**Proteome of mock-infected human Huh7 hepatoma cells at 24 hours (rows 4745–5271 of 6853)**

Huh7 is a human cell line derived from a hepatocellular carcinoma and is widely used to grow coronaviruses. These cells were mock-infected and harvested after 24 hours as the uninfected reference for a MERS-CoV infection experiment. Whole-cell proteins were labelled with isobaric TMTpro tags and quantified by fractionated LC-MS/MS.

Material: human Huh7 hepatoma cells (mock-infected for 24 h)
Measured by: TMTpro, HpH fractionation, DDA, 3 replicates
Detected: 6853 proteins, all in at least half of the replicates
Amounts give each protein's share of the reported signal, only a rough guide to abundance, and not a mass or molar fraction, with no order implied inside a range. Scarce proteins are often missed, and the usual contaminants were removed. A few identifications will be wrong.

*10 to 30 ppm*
gene	accession
ABHD4	Q8TB40
ABRAXAS1	Q6UWZ7
ACOT11	Q8WXI4
ACSF3	Q4G176
ACTBL2	Q562R1
ACTR6	Q9GZN1
ACVR1B	P36896
ACYP1	P07311
ADO	Q96SZ5
AFAP1	Q8N556
AGTRAP	Q6RW13
AIDA	Q96BJ3
AIG1	Q9NVV5
AK6	Q9Y3D8
AKAP10	O43572
AKAP17A	Q02040
AKAP7	Q9P0M2
ALG13	Q9NP73
ALG9	Q9H6U8
ALKBH7	Q9BT30
AMBRA1	Q9C0C7
AMOTL2	Q9Y2J4
ANAPC4	Q9UJX5
AP1AR	Q63HQ0
ARID1B	Q8NFD5
ARL14EP	Q8N8R7
ARL6IP4	Q66PJ3
ARL6IP6	Q8N6S5
ARSA	P15289
ASF1A	Q9Y294
ASPM	Q8IZT6
ATF1	P18846
ATG12	O94817
ATG2A	Q2TAZ0
ATP11B	Q9Y2G3
ATP5MF	P56134
ATP5PF	P18859
ATP9A	O75110
ATRIP	Q8WXE1
ATXN1L	P0C7T5
B3GLCT	Q6Y288
BACC1	Q8IXM2
BAG5	Q9UL15
BAP1	Q92560
BBX	Q8WY36
BCL7A	Q4VC05
BCL7B	Q9BQE9
BCORL1	Q5H9F3
BHMT2	Q9H2M3
BIRC2	Q13490
BLOC1S3	Q6QNY0
BLOC1S4	Q9NUP1
BMP2K	Q9NSY1
BORCS6	Q96GS4
BRD9	Q9H8M2
BRI3BP	Q8WY22
C11orf68	Q9H3H3
C1GALT1	Q9NS00
C1orf174	Q8IYL3
C1RL	Q9NZP8
C2orf49	Q9BVC5
C4A	P0C0L4
CASP3	P42574
CAV1	Q03135
CBFB	Q13951
CCM2	Q9BSQ5
CCNA2	P20248
CCNK	O75909
CCNT2	O60583
CDC20	Q12834
CDC42BPA	Q5VT25
CDC45	O75419
CDK8	P49336
CDX2	Q99626
CEBPB	P17676
CENPC	Q03188
CEP78	Q5JTW2
CEP85	Q6P2H3
CETN3	O15182
CFAP20	Q9Y6A4
CHCHD1	Q96BP2
CHMP3	Q9Y3E7
CHMP6	Q96FZ7
CHPF2	Q9P2E5
CIC	Q96RK0
CIR1	Q86X95
CIZ1	Q9ULV3
CKAP2L	Q8IYA6
CKMT1A	P12532
CLDN1	O95832
CNOT6	Q9ULM6
CNPY4	Q8N129
CPQ	Q9Y646
CPSF4	O95639
CRCP	O75575
CREBBP	Q92793
CRELD1	Q96HD1
CRLF3	Q8IUI8
CTTNBP2NL	Q9P2B4
CTU1	Q7Z7A3
CUSTOS	Q96C57
CWC27	Q6UX04
CXXC1	Q9P0U4
CYP4F12	Q9HCS2
D2HGDH	Q8N465
DAP	P51397
DAPK1	P53355
DAXX	Q9UER7
DCAF10	Q5QP82
DCAF11	Q8TEB1
DCAF16	Q9NXF7
DCTN5	Q9BTE1
DCUN1D3	Q8IWE4
DERPC	P0CG12
DESI2	Q9BSY9
DGCR8	Q8WYQ5
DHDDS	Q86SQ9
DHX34	Q14147
DIAPH3	Q9NSV4
DIP2A	Q14689
DIPK1A	Q5T7M9
DMXL2	Q8TDJ6
DNAJB14	Q8TBM8
DNAJC14	Q6Y2X3
DOCK1	Q14185
DRAP1	Q14919
DSCC1	Q9BVC3
DTNA	Q9Y4J8
DTX3L	Q8TDB6
DUS1L	Q6P1R4
DUS3L	Q96G46
DVL2	O14641
EDEM1	Q92611
EIF1AD	Q8N9N8
ENDOG	Q14249
ENO2	P09104
EPN2	O95208
ERI3	O43414
ESPL1	Q14674
ESRP2	Q9H6T0
EYA3	Q99504
FAIM	Q9NVQ4
FBXL18	Q96ME1
FBXO30	Q8TB52
FCGRT	P55899
FCHO2	Q0JRZ9
FGFR2	P21802
FMO5	P49326
FN3K	Q9H479
FOLH1	Q04609
FPGS	Q05932
GAB1	Q13480
GABPA	Q06546
GALC	P54803
GALNT11	Q8NCW6
GATD1	Q8NB37
GCHFR	P30047
GCNT3	O95395
GGA3	Q9NZ52
GID8	Q9NWU2
GIT1	Q9Y2X7
GLRX5	Q86SX6
GLYCTK	Q8IVS8
GMNN	O75496
GNB1L	Q9BYB4
GNPDA2	Q8TDQ7
GOLGA8B	A8MQT2
GOLPH3L	Q9H4A5
GORASP1	Q9BQQ3
GPS2	Q13227
GREB1	Q4ZG55
GRK6	P43250
GSDME	O60443
GSTA1	P08263
GTF2H2	Q13888
GTPBP2	Q9BX10
GTPBP6	O43824
GTSE1	Q9NYZ3
GUK1	Q16774
GYS2	P54840
HABP4	Q5JVS0
HAUS1	Q96CS2
HAUS2	Q9NVX0
HDHD2	Q9H0R4
HECTD3	Q5T447
HECTD4	Q9Y4D8
HELB	Q8NG08
HERC1	Q15751
HERPUD1	Q15011
HERPUD2	Q9BSE4
HGH1	Q9BTY7
HGSNAT	Q68CP4
HMG20B	Q9P0W2
HPS6	Q86YV9
HSF1	Q00613
HSPA1L	P34931
HTRA2	O43464
IGF2	P01344
IGSF3	O75054
IL6ST	P40189
IMMP1L	Q96LU5
ING5	Q8WYH8
INPP5A	Q14642
IPO13	O94829
IRF2BPL	Q9H1B7
IRS1	P35568
ISOC2	Q96AB3
ITPR1	Q14643
JCAD	Q9P266
JMJD1C	Q15652
JMJD8	Q96S16
KANK2	Q63ZY3
KAT6A	Q92794
KAT8	Q9H7Z6
KATNA1	O75449
KATNB1	Q9BVA0
KDM1B	Q8NB78
KDM3A	Q9Y4C1
KDM5A	P29375
KHDC4	Q7Z7F0
KMT2A	Q03164
KYAT1	Q16773
LCP1	P13796
LDAH	Q9H6V9
LIMS1	P48059
LIN54	Q6MZP7
LMTK2	Q8IWU2
LONP2	Q86WA8
LRCH1	Q9Y2L9
LRG1	P02750
LRIF1	Q5T3J3
LUC7L	Q9NQ29
LYRM2	Q9NU23
LZTS2	Q9BRK4
MACROD1	Q9BQ69
MAGI1	Q96QZ7
MAN2B2	Q9Y2E5
MANBAL	Q9NQG1
MAP1LC3B	Q9GZQ8
MAP3K20	Q9NYL2
MAP4K5	Q9Y4K4
MARVELD2	Q8N4S9
MAT1A	Q00266
MAZ	P56270
MBD1	Q9UIS9
MBD4	O95243
MBLAC2	Q68D91
MBNL1	Q9NR56
MCAM	P43121
MCC	P23508
MEAK7	Q6P9B6
MED8	Q96G25
MELK	Q14680
MEST	Q5EB52
METTL5	Q9NRN9
MFSD1	Q9H3U5
MGAT4B	Q9UQ53
MGAT5	Q09328
MIB1	Q86YT6
MICALL2	Q8IY33
MID1IP1	Q9NPA3
MINK1	Q8N4C8
MITD1	Q8WV92
MLF2	Q15773
MMS22L	Q6ZRQ5
MOCS2	O96007
MRPL18	Q9H0U6
MRPL32	Q9BYC8
MRPL35	Q9NZE8
MRPL42	Q9Y6G3
MRPS18C	Q9Y3D5
MRTFB	Q9ULH7
MTHFS	P49914
MTHFSD	Q2M296
MTMR14	Q8NCE2
MTR	Q99707
MUC13	Q9H3R2
MYD88	Q99836
MYO19	Q96H55
MYOF	Q9NZM1
NAA30	Q147X3
NAB2	Q15742
NAF1	Q96HR8
NANP	Q8TBE9
NARF	Q9UHQ1
NAT8	Q9UHE5
NAXD	Q8IW45
NCOA6	Q14686
NDRG2	Q9UN36
NDST1	P52848
NDUFAF5	Q5TEU4
NDUFB7	P17568
NEDD1	Q8NHV4
NFATC2IP	Q8NCF5
NFYA	P23511
NKAP	Q8N5F7
NOL4L	Q96MY1
NPR2	P20594
NR1H4	Q96RI1
NR2C2	P49116
NRCAM	Q92823
NRF1	Q16656
NSL1	Q96IY1
NSMCE2	Q96MF7
NUBP1	P53384
NUDCD2	Q8WVJ2
NUDT19	A8MXV4
NUDT3	O95989
NUDT8	Q8WV74
NXN	Q6DKJ4
OGFOD3	Q6PK18
OPA3	Q9H6K4
OTUD6B	Q8N6M0
OTULINL	Q9NUU6
OXCT1	P55809
P3H4	Q92791
PAAF1	Q9BRP4
PAG1	Q9NWQ8
PCGF6	Q9BYE7
PCTP	Q9UKL6
PDE8A	O60658
PEX10	O60683
PEX5	P50542
PFKFB2	O60825
PHETA1	Q8N4B1
PHF12	Q96QT6
PHF23	Q9BUL5
PHF8	Q9UPP1
PHYHIPL	Q96FC7
PIGG	Q5H8A4
PIK3C3	Q8NEB9
PISD	Q9UG56
PITHD1	Q9GZP4
PKD2	Q13563
PKMYT1	Q99640
PLAAT3	P53816
PLTP	P55058
PNPLA2	Q96AD5
POLE2	P56282
PPP1CC	P36873
PPP1R14A	Q96A00
PPP1R18	Q6NYC8
PPP1R21	Q6ZMI0
PPP1R37	O75864
PPP3R1	P63098
PPP6R1	Q9UPN7
PRPF18	Q99633
PRR12	Q9ULL5
PRUNE1	Q86TP1
PSEN1	P49768
PSME3IP1	Q9GZU8
PSMG1	O95456
PTDSS2	Q9BVG9
PTPN9	P43378
PTPRA	P18433
PUM2	Q8TB72
Q6ZSR9	Q6ZSR9
QTRT2	Q9H974
RAB11B	Q15907
RAB12	Q6IQ22
RAB2B	Q8WUD1
RAB31	Q13636
RAB33B	Q9H082
RAB3B	P20337
RABAC1	Q9UI14
RABEP2	Q9H5N1
RAD51	Q06609
RAD51AP1	Q96B01
RALGPS2	Q86X27
RAMAC	Q9BTL3
RANBP10	Q6VN20
RANBP6	O60518
RAPGEF6	Q8TEU7
RASA1	P20936
RBBP9	O75884
RBM4	Q9BWF3
RBSN	Q9H1K0
RC3H1	Q5TC82
RDH10	Q8IZV5
REEP3	Q6NUK4
REL	Q04864
RETREG2	Q8NC44
RHBDD2	Q6NTF9
RHOB	P62745
RING1	Q06587
RMDN2	Q96LZ7
RNF149	Q8NC42
RNF170	Q96K19
RNF181	Q9P0P0
RP9	Q8TA86
RRAGC	Q9HB90
RSL24D1	Q9UHA3
RTN2	O75298
RWDD1	Q9H446
SALL2	Q9Y467
SARAF	Q96BY9
SDHD	O14521
SDSL	Q96GA7
SECISBP2	Q96T21
SELENOF	O60613
SELENOS	Q9BQE4
SEMA4C	Q9C0C4
SENP6	Q9GZR1
SERINC1	Q9NRX5
SERPINA5	P05154
SESTD1	Q86VW0
SF3B5	Q9BWJ5
SFT2D2	O95562
SFT2D3	Q587I9
SHANK2	Q9UPX8
SHCBP1	Q8NEM2
SHROOM1	Q2M3G4
SIPA1	Q96FS4
SIRT6	Q8N6T7
SLC19A1	P41440
SLC19A3	Q9BZV2
SLC25A12	O75746
SLC25A17	O43808
SLC25A25	Q6KCM7
SLC35F6	Q8N357
SLC5A6	Q9Y289
SMARCAL1	Q9NZC9
SMTN	P53814
SNIP1	Q8TAD8
SNRNP27	Q8WVK2
SNRPE	P62304
SOS1	Q07889
SOWAHC	Q53LP3
SPAST	Q9UBP0
SPG11	Q96JI7
SPPL2A	Q8TCT8
SREBF1	P36956
SSH3	Q8TE77
SSR3	Q9UNL2
ST3GAL2	Q16842
ST7	Q9NRC1
STAT2	P52630
STAT5B	P51692
STAT6	P42226
STEAP1B	Q6NZ63
STK35	Q8TDR2
STK38L	Q9Y2H1
STX10	O60499
SUMF1	Q8NBK3
SYF2	O95926
TAF12	Q16514
TAF2	Q6P1X5
TANK	Q92844
TAPBP	O15533
TAX1BP1	Q86VP1
TBC1D20	Q96BZ9
TBCC	Q15814
TCIRG1	Q13488
TDRD3	Q9H7E2
TDRKH	Q9Y2W6
TFAP4	Q01664
TFE3	P19532
TFPI	P10646
TGFBR3	Q03167
THAP11	Q96EK4
TIA1	P31483
TIMELESS	Q9UNS1
TIMM9	Q9Y5J7
TJAP1	Q5JTD0
TK1	P04183
TLK2	Q86UE8
TMBIM6	P55061
TMEM176B	Q3YBM2
TMEM179B	Q7Z7N9
TMEM259	Q4ZIN3
TMEM63B	Q5T3F8
TMEM9	Q9P0T7
TMUB2	Q71RG4
TNFRSF10D	Q9UBN6
TNIP1	Q15025
TP53	P04637
TPST2	O60704
TRAPPC5	Q8IUR0
TRAPPC6B	Q86SZ2
TRIM27	P14373
TRIQK	Q629K1
TRMT112	Q9UI30
TRMT13	Q9NUP7
TRMT61B	Q9BVS5
TSC22D4	Q9Y3Q8
TSPAN14	Q8NG11
TTK	P33981
TUBA1A	Q71U36
TUBB2B	Q9BVA1
TUBGCP6	Q96RT7
TUT7	Q5VYS8
TYSND1	Q2T9J0
UBE2J2	Q8N2K1
UBL5	Q9BZL1
UBP1	Q9NZI7
UBR3	Q6ZT12
UBXN8	O00124
UGT8	Q16880
USP3	Q9Y6I4
USP32	Q8NFA0
UVRAG	Q9P2Y5
VMP1	Q96GC9
WDR44	Q5JSH3
WDR45	Q9Y484
WDR59	Q6PJI9
WDR83	Q9BRX9
WDR89	Q96FK6
WWP1	Q9H0M0
WWP2	O00308
XPO6	Q96QU8
XPR1	Q9UBH6
XYLT2	Q9H1B5
YJU2	Q9BW85
YTHDF1	Q9BYJ9
ZBTB7B	O15156
ZCCHC4	Q9H5U6
ZFAND2B	Q8WV99
ZFP36L2	P47974
ZHX1	Q9UKY1
ZNF346	Q9UL40
ZNF593	O00488
ZNF622	Q969S3
ZNF681	Q96N22
ZNF729	A6NN14
ZNF740	Q8NDX6
ZNF768	Q9H5H4
ZWILCH	Q9H900